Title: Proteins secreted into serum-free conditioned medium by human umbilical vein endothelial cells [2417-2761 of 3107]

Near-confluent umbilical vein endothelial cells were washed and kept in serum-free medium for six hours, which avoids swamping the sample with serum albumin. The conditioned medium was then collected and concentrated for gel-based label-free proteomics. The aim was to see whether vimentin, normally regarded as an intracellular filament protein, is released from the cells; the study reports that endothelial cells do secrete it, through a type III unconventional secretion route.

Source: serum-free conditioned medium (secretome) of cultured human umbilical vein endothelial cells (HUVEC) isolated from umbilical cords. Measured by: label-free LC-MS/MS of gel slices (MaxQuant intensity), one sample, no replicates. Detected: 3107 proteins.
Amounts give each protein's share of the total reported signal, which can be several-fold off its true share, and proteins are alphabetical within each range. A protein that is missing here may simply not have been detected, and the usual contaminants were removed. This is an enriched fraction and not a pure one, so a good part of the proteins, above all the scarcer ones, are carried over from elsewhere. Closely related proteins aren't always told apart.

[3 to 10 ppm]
gene,accession,protein,known_location
ARG1,P05089,Arginase-1,cytoplasm and cytoplasmic granule
BOLA2,Q9H3K6,BolA-like protein 2,cytoplasm and nucleus
CHCHD2/CHCHD2P9,Q9Y6H1,Coiled-coil-helix-coiled-coil-helix domain-containing protein 2,nucleus and mitochondrion
CNP,P09543,"2',3'-cyclic-nucleotide 3'-phosphodiesterase",membrane and melanosome
COMT,P21964,Catechol O-methyltransferase,cytoplasm and cell membrane
ELP3,Q9H9T3,Elongator complex protein 3,cytoplasm and nucleus
EMD,P50402,Emerin,nucleus
ERC1,Q8IUD2,ELKS/Rab6-interacting/CAST family member 1,cytoplasm and cytoskeleton
FAM20B,O75063,Glycosaminoglycan xylosylkinase,Golgi
GOSR2,O14653,Golgi SNAP receptor complex member 2,Golgi and endoplasmic reticulum
GTF3C4,Q9UKN8,General transcription factor 3C polypeptide 4,nucleus
IFT27,Q9BW83,Intraflagellar transport protein 27 homolog,cell projection and cilium
NFKB2,Q00653,Nuclear factor NF-kappa-B p100 subunit,nucleus and cytoplasm
NUBP1,P53384,Cytosolic Fe-S cluster assembly factor NUBP1,cytoplasm and nucleus
PMVK,Q15126,Phosphomevalonate kinase,cytoplasm and cytosol
SVIL,O95425,Supervillin,cell membrane and cytoplasm
TTC27,Q6P3X3,Tetratricopeptide repeat protein 27,
UBE2L6,O14933,Ubiquitin/ISG15-conjugating enzyme E2 L6,
UBR7,Q8N806,Putative E3 ubiquitin-protein ligase UBR7,

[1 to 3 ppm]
symbol,accession,name,known_location
AACS,Q86V21,Acetoacetyl-CoA synthetase,cytoplasm and cytosol
AAMDC,Q9H7C9,Mth938 domain-containing protein,cytoplasm
ABRAXAS2,Q15018,BRISC complex subunit Abraxas 2,cytoplasm and nucleus
ACACA,Q13085,Acetyl-CoA carboxylase 1,cytoplasm and cytosol
ACIN1,Q9UKV3,Apoptotic chromatin condensation inducer in the nucleus,nucleus and nucleoplasm
ACOT9,Q9Y305,"Acyl-coenzyme A thioesterase 9, mitochondrial",mitochondrion
ACSS2,Q9NR19,"Acetyl-coenzyme A synthetase, cytoplasmic",cytoplasm and cytosol
ACYP1,P07311,Acylphosphatase-1,
ADAR,P55265,Double-stranded RNA-specific adenosine deaminase,cytoplasm and nucleus
AFAP1,Q8N556,Actin filament-associated protein 1,cytoplasm and cytoskeleton
AK6,Q9Y3D8,Adenylate kinase isoenzyme 6,cytoplasm and nucleus
AKAP8L,Q9ULX6,A-kinase anchor protein 8-like,nucleus and pml body
AKR7A2,O43488,Aflatoxin B1 aldehyde reductase member 2,mitochondrion and Golgi
ALDH1A2,O94788,Retinal dehydrogenase 2,cytoplasm
ANKMY2,Q8IV38,Ankyrin repeat and MYND domain-containing protein 2,cell projection and cilium
ANKRD13A,Q8IZ07,Ankyrin repeat domain-containing protein 13A,cell membrane and late endosome
ARHGEF1,Q92888,Rho guanine nucleotide exchange factor 1,cytoplasm and membrane
ARL8A,Q96BM9,ADP-ribosylation factor-like protein 8A,late endosome membrane and lysosome
ARMH3,Q5T2E6,Armadillo-like helical domain-containing protein 3,Golgi and cytoplasm
ARPIN,Q7Z6K5,Arpin,cell projection and lamellipodium
ASCC1,Q8N9N2,Activating signal cointegrator 1 complex subunit 1,nucleus
ASCC2,Q9H1I8,Activating signal cointegrator 1 complex subunit 2,nucleus
ASPH,Q12797,Aspartyl/asparaginyl beta-hydroxylase,endoplasmic reticulum and sarcoplasmic reticulum membrane
ASS1,P00966,Argininosuccinate synthase,cytoplasm and cytosol
ATF6,P18850,Cyclic AMP-dependent transcription factor ATF-6 alpha,endoplasmic reticulum and Golgi
ATG3,Q9NT62,Ubiquitin-like-conjugating enzyme ATG3,cytoplasm
ATG4B,Q9Y4P1,Cysteine protease ATG4B,cytoplasm and cytosol
ATP5F1C,P36542,"ATP synthase F(1) complex subunit gamma, mitochondrial",mitochondrion
ATP5PO,P48047,"ATP synthase peripheral stalk subunit OSCP, mitochondrial",mitochondrion
AZU1,P20160,Azurocidin,cytoplasmic granule membrane
B4GALT7,Q9UBV7,"Beta-1,4-galactosyltransferase 7",Golgi
BAG5,Q9UL15,BAG family molecular chaperone regulator 5,
BCAP31,P51572,B-cell receptor-associated protein 31,endoplasmic reticulum
BICD2,Q8TD16,Protein bicaudal D homolog 2,Golgi and cytoplasm
BID,P55957,BH3-interacting domain death agonist,cytoplasm and mitochondrion
BORCS5,Q969J3,BLOC-1-related complex subunit 5,lysosome
BUD31,P41223,Protein BUD31 homolog,nucleus
C1GALT1C1,Q96EU7,C1GALT1-specific chaperone 1,membrane
C1orf50,Q9BV19,Uncharacterized protein C1orf50,
C4A,P0C0L4,Complement C4-A,secreted and synapse
C4BPB,P20851,C4b-binding protein beta chain,secreted
C7orf25,Q9BPX7,UPF0415 protein C7orf25,
CASP6,P55212,Caspase-6,cytoplasm and nucleus
CCAR1,Q8IX12,Cell division cycle and apoptosis regulator protein 1,cytoplasm and perinuclear region
CCDC22,O60826,Coiled-coil domain-containing protein 22,endosome and cytoplasm
CCNK,O75909,Cyclin-K,nucleus
CCNY,Q8ND76,Cyclin-Y,cell membrane and nucleus
CD276,Q5ZPR3,CD276 antigen,membrane
CD5L,O43866,CD5 antigen-like,secreted and cytoplasm
CDC16,Q13042,Cell division cycle protein 16 homolog,cytoplasm and cytoskeleton
CDC34,P49427,Ubiquitin-conjugating enzyme E2 R1,cytoplasm and nucleus
CDK2,P24941,Cyclin-dependent kinase 2,cytoplasm and cytoskeleton
CEP170,Q5SW79,Centrosomal protein of 170 kDa,cytoplasm and cytoskeleton
CERT1,Q9Y5P4,Ceramide transfer protein,cytoplasm and Golgi
CHM,P24386,Rab proteins geranylgeranyltransferase component A 1,cytoplasm and cytosol
CHMP2B,Q9UQN3,Charged multivesicular body protein 2b,cytoplasm and cytosol
CHPF2,Q9P2E5,Chondroitin sulfate glucuronyltransferase,Golgi
CIAO2A,Q9H5X1,Cytosolic iron-sulfur assembly component 2A,cytoplasm
CIAO2B,Q9Y3D0,Cytosolic iron-sulfur assembly component 2B,nucleus and cytoplasm
CNOT9,Q92600,CCR4-NOT transcription complex subunit 9,nucleus and cytoplasm
COMMD10,Q9Y6G5,COMM domain-containing protein 10,cytoplasm and nucleus
COMMD2,Q86X83,COMM domain-containing protein 2,cytoplasm
COMMD3,Q9UBI1,COMM domain-containing protein 3,cytoplasm and nucleus
COPG2,Q9UBF2,Coatomer subunit gamma-2,cytoplasm and cytosol
COPZ2,Q9P299,Coatomer subunit zeta-2,cytoplasm and endoplasmic reticulum
COX4I1,P13073,"Cytochrome c oxidase subunit 4 isoform 1, mitochondrial",mitochondrion
COX5B,P10606,"Cytochrome c oxidase subunit 5B, mitochondrial",mitochondrion
CPSF7,Q8N684,Cleavage and polyadenylation specificity factor subunit 7,nucleus and cytoplasm
CRELD1,Q96HD1,Protein disulfide isomerase CRELD1,membrane
CRISPLD1,Q9H336,Cysteine-rich secretory protein LCCL domain-containing 1,secreted
CROT,Q9UKG9,Peroxisomal carnitine O-octanoyltransferase,peroxisome
CRYAB,P02511,Alpha-crystallin B chain,cytoplasm and nucleus
CSNK2A2,P19784,Casein kinase II subunit alpha',nucleus and cytoplasm
CSTF2,P33240,Cleavage stimulation factor subunit 2,nucleus
CYB5A,P00167,Cytochrome b5,endoplasmic reticulum and microsome membrane
CYB5R3,P00387,NADH-cytochrome b5 reductase 3,endoplasmic reticulum and mitochondrion
DCTN5,Q9BTE1,Dynactin subunit 5,cytoplasm and cytoskeleton
DDI2,Q5TDH0,Protein DDI1 homolog 2,cytoplasm and cytosol
DDX46,Q7L014,Probable ATP-dependent RNA helicase DDX46,nucleus and cajal body
DFFA,O00273,DNA fragmentation factor subunit alpha,cytoplasm
DIS3L2,Q8IYB7,DIS3-like exonuclease 2,cytoplasm and p-body
DMAC2,Q9NW81,Distal membrane-arm assembly complex protein 2,mitochondrion
DNAJB1,P25685,DnaJ homolog subfamily B member 1,cytoplasm and nucleus
DNAJC2,Q99543,DnaJ homolog subfamily C member 2,nucleus and cytoplasm
DOCK5,Q9H7D0,Dedicator of cytokinesis protein 5,cytoplasm and cell membrane
DOHH,Q9BU89,Deoxyhypusine hydroxylase,
DPP8,Q6V1X1,Dipeptidyl peptidase 8,cytoplasm
DRG2,P55039,Developmentally-regulated GTP-binding protein 2,nucleus and cytoplasm
DTNB,O60941,Dystrobrevin beta,cytoplasm and postsynaptic density
DTNBP1,Q96EV8,Dysbindin,cytoplasm and cytoplasmic vesicle membrane
EIF1/EIF1B,P41567,Eukaryotic translation initiation factor 1,cytoplasm
EIF4G3,O43432,Eukaryotic translation initiation factor 4 gamma 3,
ELAC2,Q9BQ52,Zinc phosphodiesterase ELAC protein 2,mitochondrion and nucleus
ELMO2,Q96JJ3,Engulfment and cell motility protein 2,cytoplasm and cytosol
ELOC,Q15369,Elongin-C,nucleus
EMG1,Q92979,Ribosomal RNA small subunit methyltransferase NEP1,nucleus and nucleolus
EML4,Q9HC35,Echinoderm microtubule-associated protein-like 4,cytoplasm and cytoskeleton
EPM2AIP1,Q7L775,EPM2A-interacting protein 1,endoplasmic reticulum
ERO1B,Q86YB8,ERO1-like protein beta,endoplasmic reticulum
ESYT2,A0FGR8,Extended synaptotagmin-2,cell membrane and endoplasmic reticulum
EXOC8,Q8IYI6,Exocyst complex component 8,cytoplasm and perinuclear region
EXOSC1,Q9Y3B2,Exosome complex component CSL4,nucleus and nucleolus
EXOSC2,Q13868,Exosome complex component RRP4,cytoplasm and nucleus
F10,P00742,Coagulation factor X,secreted
F13A1,P00488,Coagulation factor XIII A chain,cytoplasm and secreted
FAM114A2,Q9NRY5,Protein FAM114A2,
FAS,P25445,Tumor necrosis factor receptor superfamily member 6,cell membrane and membrane raft
FBL,P22087,rRNA 2'-O-methyltransferase fibrillarin,nucleus and nucleolus
FILIP1L,Q4L180,Filamin A-interacting protein 1-like,cytoplasm and membrane
FKBP7,Q9Y680,Peptidyl-prolyl cis-trans isomerase FKBP7,endoplasmic reticulum
FTSJ3,Q8IY81,pre-rRNA 2'-O-ribose RNA methyltransferase FTSJ3,nucleus and nucleolus
FUT8,Q9BYC5,"Alpha-(1,6)-fucosyltransferase",Golgi
FXR2,P51116,RNA-binding protein FXR2,cytoplasm and cytoplasmic ribonucleoprotein granule
GABARAPL2,P60520,Gamma-aminobutyric acid receptor-associated protein-like 2,cytoplasmic vesicle and autophagosome
GALNT4,Q8N4A0,Polypeptide N-acetylgalactosaminyltransferase 4,Golgi
GAMT,Q14353,Guanidinoacetate N-methyltransferase,
GATD1,Q8NB37,Glutamine amidotransferase-like class 1 domain-containing protein 1,secreted and early endosome
GBF1,Q92538,Golgi-specific brefeldin A-resistance guanine nucleotide exchange factor 1,Golgi and endoplasmic reticulum
GCA,P28676,Grancalcin,cytoplasm and cytoplasmic granule membrane
GLMN,Q92990,Glomulin,
GMPPA,Q96IJ6,Mannose-1-phosphate guanylyltransferase regulatory subunit alpha,cytoplasm
GPD2,P43304,"Glycerol-3-phosphate dehydrogenase, mitochondrial",mitochondrion
GPX3,P22352,Glutathione peroxidase 3,secreted
GRK2,P25098,Beta-adrenergic receptor kinase 1,cytoplasm and cell membrane
GTF2A1,P52655,Transcription initiation factor IIA subunit 1,nucleus
GTF2A2/ANKRD11,P52657,Transcription initiation factor IIA subunit 2,nucleus
GTF2I,P78347,General transcription factor II-I,cytoplasm and nucleus
GYS1,P13807,"Glycogen [starch] synthase, muscle",
HCLS1,P14317,Hematopoietic lineage cell-specific protein,membrane and cytoplasm
HECTD3,Q5T447,E3 ubiquitin-protein ligase HECTD3,cytoplasm and perinuclear region
HIKESHI,Q53FT3,Protein Hikeshi,cytoplasm and cytosol
HINT2,Q9BX68,Adenosine 5'-monophosphoramidase HINT2,mitochondrion
HMGCS1,Q01581,"Hydroxymethylglutaryl-CoA synthase, cytoplasmic",cytoplasm
HNRNPLL,Q8WVV9,Heterogeneous nuclear ribonucleoprotein L-like,
HRG,P04196,Histidine-rich glycoprotein,secreted
HSPB8,Q9UJY1,Heat shock protein beta-8,cytoplasm and nucleus
HYPK,Q9NX55,Huntingtin-interacting protein K,nucleus and cytoplasm
IFIT1,P09914,Antiviral innate immune response effector IFIT1,cytoplasm
ITCH,Q96J02,E3 ubiquitin-protein ligase Itchy homolog,cell membrane and cytoplasm
JCHAIN,P01591,Immunoglobulin J chain,secreted
KATNAL1,Q9BW62,Katanin p60 ATPase-containing subunit A-like 1,cytoplasm and cytoskeleton
KCTD10,Q9H3F6,BTB/POZ domain-containing adapter for CUL3-mediated RhoA degradation protein 3,nucleus
KIF13A,Q9H1H9,Kinesin-like protein KIF13A,cytoplasm and cytoskeleton
KSR1,Q8IVT5,Kinase suppressor of Ras 1,cytoplasm and membrane
LAMTOR1,Q6IAA8,Ragulator complex protein LAMTOR1,lysosome and late endosome membrane
LCP1,P13796,Plastin-2,cytoplasm and cytoskeleton
LMO7,Q8WWI1,LIM domain only protein 7,
LNPEP,Q9UIQ6,Leucyl-cystinyl aminopeptidase,cell membrane and secreted
LRPAP1,P30533,Alpha-2-macroglobulin receptor-associated protein,rough endoplasmic reticulum lumen and endoplasmic reticulum
LSM3,P62310,U6 snRNA-associated Sm-like protein LSm3,nucleus
LSM8,O95777,U6 snRNA-associated Sm-like protein LSm8,nucleus
MAN2C1,Q9NTJ4,Alpha-mannosidase 2C1,cytoplasm
MAPRE3,Q9UPY8,Microtubule-associated protein RP/EB family member 3,cytoplasm and cytoskeleton
MCM5,P33992,DNA replication licensing factor MCM5,nucleus and chromosome
MELTF,P08582,Melanotransferrin,cell membrane
METTL26,Q96S19,Methyltransferase-like 26,
METTL3,Q86U44,N(6)-adenosine-methyltransferase catalytic subunit METTL3,nucleus and cytoplasm
Mgu,P10746,Uroporphyrinogen-III synthase,cytoplasm and cytosol
MICAL1,Q8TDZ2,[F-actin]-monooxygenase MICAL1,cytoplasm and cytoskeleton
MIEN1,Q9BRT3,Migration and invasion enhancer 1,cytoplasm and cytosol
MIPEP,Q99797,Mitochondrial intermediate peptidase,mitochondrion
MMUT,P22033,"Methylmalonyl-CoA mutase, mitochondrial",mitochondrion and cytoplasm
MOB2,Q70IA6,MOB kinase activator 2,nucleus and cytoplasm
MON2,Q7Z3U7,Protein MON2 homolog,early endosome membrane
MRE11,P49959,Double-strand break repair protein MRE11,nucleus and chromosome
MRPL1,Q9BYD6,Large ribosomal subunit protein uL1m,mitochondrion
MRPL49,Q13405,Large ribosomal subunit protein mL49,mitochondrion
MRRF,Q96E11,"Ribosome-recycling factor, mitochondrial",mitochondrion
MSRA,Q9UJ68,Mitochondrial peptide methionine sulfoxide reductase,mitochondrion and cytoplasm
MTMR12,Q9C0I1,Myotubularin-related protein 12,cytoplasm and sarcoplasmic reticulum
MYADM,Q96S97,Myeloid-associated differentiation marker,membrane
MYCT1,Q8N699,Myc target protein 1,nucleus
MYD88,Q99836,Myeloid differentiation primary response protein MyD88,cytoplasm and nucleus
MYEF2,Q9P2K5,Myelin expression factor 2,nucleus
NANP,Q8TBE9,N-acylneuraminate-9-phosphatase,
NCOA7,Q8NI08,Nuclear receptor coactivator 7,nucleus
NDUFA8,P51970,NADH dehydrogenase [ubiquinone] 1 alpha subcomplex subunit 8,mitochondrion
NDUFS4,O43181,"NADH dehydrogenase [ubiquinone] iron-sulfur protein 4, mitochondrial",mitochondrion
NEDD8,Q15843,Ubiquitin-like protein NEDD8,nucleus
NIP7,Q9Y221,60S ribosome subunit biogenesis protein NIP7 homolog,nucleus and nucleolus
NME7,Q9Y5B8,Nucleoside diphosphate kinase homolog 7,cytoplasm and cytoskeleton
NOP2,P46087,28S rRNA (cytosine(4447)-C(5))-methyltransferase,nucleus and nucleolus
NPTN,Q9Y639,Neuroplastin,cell membrane and postsynaptic density
NR2C2AP,Q86WQ0,Nuclear receptor 2C2-associated protein,nucleus
NUDCD3,Q8IVD9,NudC domain-containing protein 3,
NUDT1,P36639,Oxidized purine nucleoside triphosphate hydrolase,cytoplasm and cytosol
NUDT16L1,Q9BRJ7,Tudor-interacting repair regulator protein,nucleus
NUP43,Q8NFH3,Nucleoporin Nup43,chromosome and centromere
NUP50,Q9UKX7,Nuclear pore complex protein Nup50,nucleus and nuclear pore complex
NUP98,P52948,Nuclear pore complex protein Nup98-Nup96,nucleus and nuclear pore complex
OCRL,Q01968,Inositol polyphosphate 5-phosphatase OCRL,cytoplasmic vesicle and phagosome membrane
OTUD6B,Q8N6M0,Deubiquitinase OTUD6B,
OXSR1,O95747,Serine/threonine-protein kinase OSR1,cytoplasm
PACS1,Q6VY07,Phosphofurin acidic cluster sorting protein 1,Golgi
PAPOLA/PAPOLG,P51003,Poly(A) polymerase alpha,cytoplasm and nucleus
PCBD1,P61457,Pterin-4-alpha-carbinolamine dehydratase,cytoplasm and nucleus
PCK2,Q16822,"Phosphoenolpyruvate carboxykinase [GTP], mitochondrial",mitochondrion
PDP1,Q9P0J1,"[Pyruvate dehydrogenase [acetyl-transferring]]-phosphatase 1, mitochondrial",mitochondrion
PEX19/DCAF8,P40855,Peroxisomal biogenesis factor 19,cytoplasm and peroxisome
PHB2,Q99623,Prohibitin-2,mitochondrion and cytoplasm
PHF5A,Q7RTV0,PHD finger-like domain-containing protein 5A,nucleus
PHYKPL,Q8IUZ5,5-phosphohydroxy-L-lysine phospho-lyase,mitochondrion
PIK3CB,P42338,"Phosphatidylinositol 4,5-bisphosphate 3-kinase catalytic subunit beta isoform",cytoplasm and nucleus
PIP4K2B/PIP4K2A,P78356,Phosphatidylinositol 5-phosphate 4-kinase type-2 beta,endoplasmic reticulum and cell membrane
PLCL1,Q15111,Inactive phospholipase C-like protein 1,cytoplasm
PLSCR4,Q9NRQ2,Phospholipid scramblase 4,cell membrane and nucleus
PNMA2,Q9UL42,Paraneoplastic antigen Ma2,nucleus and nucleolus
PODXL,O00592,Podocalyxin,apical cell membrane and cell projection
POGLUT2,Q6UW63,Protein O-glucosyltransferase 2,endoplasmic reticulum
PON1,P27169,Serum paraoxonase/arylesterase 1,secreted and extracellular space
PPCDC,Q96CD2,Phosphopantothenoylcysteine decarboxylase,
PPIP5K2,O43314,Inositol hexakisphosphate and diphosphoinositol-pentakisphosphate kinase 2,cytoplasm and cytosol
PPP1R13L,Q8WUF5,RelA-associated inhibitor,cytoplasm and nucleus
PPP1R21,Q6ZMI0,Protein phosphatase 1 regulatory subunit 21,early endosome
PPP1R8,Q12972,Nuclear inhibitor of protein phosphatase 1,nucleus and cytoplasm
PPP3CC,P48454,Serine/threonine-protein phosphatase 2B catalytic subunit gamma isoform,mitochondrion
PPP4R3A,Q6IN85,Serine/threonine-protein phosphatase 4 regulatory subunit 3A,cytoplasm and cytoskeleton
PPWD1,Q96BP3,Peptidylprolyl isomerase domain and WD repeat-containing protein 1,nucleus
PRKAA1,Q13131,5'-AMP-activated protein kinase catalytic subunit alpha-1,cytoplasm and nucleus
PRMT3,O60678,Protein arginine N-methyltransferase 3,cytoplasm and cytosol
PRPF3,O43395,U4/U6 small nuclear ribonucleoprotein Prp3,nucleus
PRXL2A,Q9BRX8,Peroxiredoxin-like 2A,cytoplasm and secreted
PSIP1,O75475,PC4 and SFRS1-interacting protein,nucleus
PTPN12,Q05209,Tyrosine-protein phosphatase non-receptor type 12,cytoplasm and cell junction
PTPN14,Q15678,Tyrosine-protein phosphatase non-receptor type 14,cytoplasm and cytoskeleton
PTPRG,P23470,Receptor-type tyrosine-protein phosphatase gamma,membrane
PTTG1IP,P53801,Pituitary tumor-transforming gene 1 protein-interacting protein,membrane and cytoplasm
RAB22A,Q9UL26,Ras-related protein Rab-22A,endosome membrane and cell membrane
RAB23,Q9ULC3,Ras-related protein Rab-23,cell membrane and cytoplasm
RAB3GAP1,Q15042,Rab3 GTPase-activating protein catalytic subunit,cytoplasm and endoplasmic reticulum
RAB3GAP2,Q9H2M9,Rab3 GTPase-activating protein non-catalytic subunit,cytoplasm and endoplasmic reticulum
RAB5A,P20339,Ras-related protein Rab-5A,cell membrane and early endosome membrane
RAB8B,Q92930,Ras-related protein Rab-8B,cell membrane and cytoplasmic vesicle
RABEP1,Q15276,Rab GTPase-binding effector protein 1,cytoplasm and early endosome
RABGAP1L,Q5R372,Rab GTPase-activating protein 1-like,cytoplasmic vesicle and early endosome
RAVER1,Q8IY67,Ribonucleoprotein PTB-binding 1,nucleus and cytoplasm
RBFOX2,O43251,RNA binding protein fox-1 homolog 2,nucleus and cytoplasm
RBM28,Q9NW13,RNA-binding protein 28,nucleus and nucleolus
RIGI,O95786,Antiviral innate immune response receptor RIG-I,cytoplasm and cell projection
RNF114,Q9Y508,E3 ubiquitin-protein ligase RNF114,cytoplasm and nucleus
RPE,Q96AT9,Ribulose-phosphate 3-epimerase,
RPL13,P26373,Large ribosomal subunit protein eL13,cytoplasm
RPL23,P62829,Large ribosomal subunit protein uL14,cytoplasm
RPL24,P83731,Large ribosomal subunit protein eL24,cytoplasm
RPL27A,P46776,Large ribosomal subunit protein uL15,cytoplasm
RPP30,P78346,Ribonuclease P protein subunit p30,nucleus and nucleolus
RPS27,P42677,Small ribosomal subunit protein eS27,cytoplasm and nucleus
SAP18,O00422,Histone deacetylase complex subunit SAP18,nucleus and cytoplasm
SAR1A,Q9NR31,Small COPII coat GTPase SAR1A,endoplasmic reticulum and Golgi
SCYL1,Q96KG9,N-terminal kinase-like protein,cytoplasm and cytoskeleton
SDHB,P21912,"Succinate dehydrogenase [ubiquinone] iron-sulfur subunit, mitochondrial",mitochondrion
SEL1L,Q9UBV2,Protein sel-1 homolog 1,endoplasmic reticulum
SEMA7A,O75326,Semaphorin-7A,cell membrane
SETD7,Q8WTS6,Histone-lysine N-methyltransferase SETD7,nucleus and chromosome
SEZ6L2,Q6UXD5,Seizure 6-like protein 2,cell membrane and endoplasmic reticulum
SHC1,P29353,SHC-transforming protein 1,cytoplasm and cell junction
SHROOM2,Q13796,Protein Shroom2,apical cell membrane and cell junction
SHROOM3,Q8TF72,Protein Shroom3,cell junction and adherens junction
SIRT2,Q8IXJ6,NAD-dependent protein deacetylase sirtuin-2,nucleus and cytoplasm
SLC44A2,Q8IWA5,Choline transporter-like protein 2,cell membrane and mitochondrion
SLC4A1AP,Q9BWU0,Kanadaptin,nucleus and cytoplasm
SMAD3/SMAD2,P84022,Mothers against decapentaplegic homolog 3,cytoplasm and nucleus
SMARCA5,O60264,SWI/SNF-related matrix-associated actin-dependent regulator of chromatin subfamily A member 5,nucleus and chromosome
SMARCE1,Q969G3,SWI/SNF-related matrix-associated actin-dependent regulator of chromatin subfamily E member 1,nucleus
SMC2,O95347,Structural maintenance of chromosomes protein 2,nucleus and cytoplasm
SMN1,Q16637,Survival motor neuron protein,nucleus and gem
SMNDC1,O75940,Survival of motor neuron-related-splicing factor 30,nucleus and cajal body
SNRPF,P62306,Small nuclear ribonucleoprotein F,cytoplasm and cytosol
SNX18,Q96RF0,Sorting nexin-18,endomembrane system and endosome membrane
SPCS3,P61009,Signal peptidase complex subunit 3,endoplasmic reticulum
SPHK1,Q9NYA1,Sphingosine kinase 1,cytoplasm and nucleus
SRP72,O76094,Signal recognition particle subunit SRP72,cytoplasm and endoplasmic reticulum
SRP9,P49458,Signal recognition particle 9 kDa protein,cytoplasm
SRPK1,Q96SB4,SRSF protein kinase 1,cytoplasm and nucleus
SRRM1,Q8IYB3,Serine/arginine repetitive matrix protein 1,nucleus
STAT5B/STAT5A,P51692,Signal transducer and activator of transcription 5B,cytoplasm and nucleus
STRN4,Q9NRL3,Striatin-4,cytoplasm
STX8,Q9UNK0,Syntaxin-8,membrane
SYAP1,Q96A49,Synapse-associated protein 1,cytoplasm and perinuclear region
SZRD1,Q7Z422,SUZ RNA-binding domain-containing,
TAB1,Q15750,TGF-beta-activated kinase 1 and MAP3K7-binding protein 1,cytoplasm and cytosol
TAOK3,Q9H2K8,Serine/threonine-protein kinase TAO3,cytoplasm and cell membrane
TBCC,Q15814,Tubulin-specific chaperone C,cytoplasm
THOC1,Q96FV9,THO complex subunit 1,nucleus and nucleoplasm
THOC2,Q8NI27,THO complex subunit 2,nucleus and cytoplasm
THSD1,Q9NS62,Thrombospondin type-1 domain-containing protein 1,endosome membrane and cell junction
THTPA,Q9BU02,Thiamine-triphosphatase,cytoplasm
TIMM8B,Q9Y5J9,Mitochondrial import inner membrane translocase subunit Tim8 B,mitochondrion
TM9SF2,Q99805,Transmembrane 9 superfamily member 2,endosome membrane and Golgi
TMA16,Q96EY4,Translation machinery-associated protein 16,nucleus
TMED4,Q7Z7H5,Transmembrane emp24 domain-containing protein 4,endoplasmic reticulum
TMEM131,Q92545,Transmembrane protein 131,membrane
TMEM33,P57088,Transmembrane protein 33,endoplasmic reticulum and melanosome
TNC,P24821,Tenascin,secreted and extracellular space
TNFRSF10B,O14763,Tumor necrosis factor receptor superfamily member 10B,membrane
TOM1L2,Q6ZVM7,TOM1-like protein 2,
TOR1A,O14656,Torsin-1A,endoplasmic reticulum and nucleus
TOR1AIP1,Q5JTV8,Torsin-1A-interacting protein 1,nucleus
TP53RK,Q96S44,EKC/KEOPS complex subunit TP53RK,cytoplasm and nucleus
TPD52,F5H0B0,,
TPRKB,Q9Y3C4,EKC/KEOPS complex subunit TPRKB,cytoplasm and cytosol
TRA2B,P62995,Transformer-2 protein homolog beta,nucleus
TSPAN9,O75954,Tetraspanin-9,membrane
TTYH3,Q9C0H2,Protein tweety homolog 3,cell membrane
TXLNG,Q9NUQ3,Gamma-taxilin,nucleus and cytoplasm
UBE2G1,P62253,Ubiquitin-conjugating enzyme E2 G1,
UBQLN2,Q9UHD9,Ubiquilin-2,cytoplasm and nucleus
UFM1,P61960,Ubiquitin-fold modifier 1,nucleus and cytoplasm
UPF2,Q9HAU5,Regulator of nonsense transcripts 2,cytoplasm and perinuclear region
UPP1,Q16831,Uridine phosphorylase 1,
UTP4,Q969X6,U3 small nucleolar RNA-associated protein 4 homolog,nucleus and nucleolus
VAC14,Q08AM6,Protein VAC14 homolog,endosome membrane and microsome membrane
VPS18,Q9P253,Vacuolar protein sorting-associated protein 18 homolog,late endosome membrane and lysosome
VRK1,Q99986,Serine/threonine-protein kinase VRK1,nucleus and cytoplasm
WASHC5,Q12768,WASH complex subunit 5,cytoplasm and cytosol
WDR47,O94967,WD repeat-containing protein 47,cytoplasm and cytoskeleton
WFS1,O76024,Wolframin,endoplasmic reticulum and cytoplasmic vesicle
WTAP,Q15007,Pre-mRNA-splicing regulator WTAP,nucleus and nucleoplasm
WWTR1,Q9GZV5,WW domain-containing transcription regulator protein 1,nucleus and cytoplasm
XPO5,Q9HAV4,Exportin-5,nucleus and cytoplasm
XRCC1,P18887,DNA repair protein XRCC1,nucleus and chromosome
YTHDF3,Q7Z739,YTH domain-containing family protein 3,cytoplasm and cytosol
ZFR,Q96KR1,Zinc finger RNA-binding protein,nucleus and cytoplasm
ZNF428,Q96B54,Zinc finger protein 428,
ZW10,O43264,Centromere/kinetochore protein zw10 homolog,cytoplasm and endoplasmic reticulum
ZZEF1,O43149,Zinc finger ZZ-type and EF-hand domain-containing protein 1,